Title: Saccharomyces cerevisiae Vacuolar protein sorting-associated protein 27 (VPS27)

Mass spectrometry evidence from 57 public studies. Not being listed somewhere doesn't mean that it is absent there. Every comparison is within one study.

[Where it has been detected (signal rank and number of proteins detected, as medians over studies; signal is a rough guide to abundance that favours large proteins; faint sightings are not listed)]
  meiotic cells; no. 1200 of 2600 (1 study)
  colonies; no. 1200 of 2500 (1 study)
  cultured cells; no. 1700 of 3600 (48 studies, middle half 1400 to 2100)

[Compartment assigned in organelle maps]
  endosome; yeast cells

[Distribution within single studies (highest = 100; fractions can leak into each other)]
  fractions of cultured cells: 30 kDa filter retentate 100, 50 kDa filter retentate 53, 100 kDa filter retentate 16

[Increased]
  wild-type Saccharomyces cerevisiae cells grown in SCD medium | tunicamycin (4 h) vs untreated | 1.5x (n=4)
  Saccharomyces cerevisiae cultures (total lysate) | 42 °C for 30 min vs 25 °C | 3.6x (n=3)
  diploid SK1 budding yeast cells | 10 h vs 0 h in sporulation medium | 1.5x (n=3)

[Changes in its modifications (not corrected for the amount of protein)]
  S155 phosphorylation (P40343): Saccharomyces cerevisiae cells grown in synthetic dextrose complete medium | rapamycin for 1 h vs untreated, in npr1 deletion cells | 1.9x higher (n=3)
  S155 phosphorylation (P40343): Saccharomyces cerevisiae BY4741 cells | starvation vs exponential growth | 2.6x higher (n=2)
  S157 phosphorylation (P40343): Saccharomyces cerevisiae cells grown in synthetic dextrose complete medium | rim15 deletion vs wild type, both treated with rapamycin for 1 h | 2.2x higher (n=3)
  S157 phosphorylation (P40343): Saccharomyces cerevisiae cells grown in SD medium | 8 days of starvation vs exponential growth, both untreated | quantified only in day 8 untreated (n=3)
  S277 phosphorylation (P40343): Saccharomyces cerevisiae cells grown in synthetic dextrose complete medium | rapamycin for 1 h vs untreated, in npr1 deletion cells | 1.8x lower (n=3)
  S494 phosphorylation (P40343): Saccharomyces cerevisiae cells grown in synthetic dextrose complete medium | rapamycin for 1 h vs untreated, in npr1 deletion cells | 3x lower (n=3)
  S494 phosphorylation (P40343): Saccharomyces cerevisiae wild-type cells grown in synthetic dextrose complete medium | nitrogen starvation vs exponential growth, wild type | 1.8x lower (n=6)
  S495 phosphorylation (P40343): Saccharomyces cerevisiae BY4741 cells | starvation vs exponential growth | 2.1x lower (n=2)
  S548 phosphorylation (P40343): Saccharomyces cerevisiae cells grown in synthetic dextrose complete medium | rapamycin for 1 h vs untreated, in npr1 deletion cells | 1.7x higher (n=3)
  T159 phosphorylation (P40343): Saccharomyces cerevisiae cells grown in synthetic dextrose complete medium | rapamycin for 1 h vs untreated, in npr1 deletion cells | 1.5x higher (n=3)
  T255 phosphorylation (P40343): Saccharomyces cerevisiae cells grown in SD medium | 8 days of starvation vs exponential growth, both untreated | quantified only in day 8 untreated (n=3)
  T509 phosphorylation (P40343): Saccharomyces cerevisiae wild-type cells grown in synthetic dextrose complete medium | nitrogen starvation vs exponential growth, wild type | 4x lower (n=6)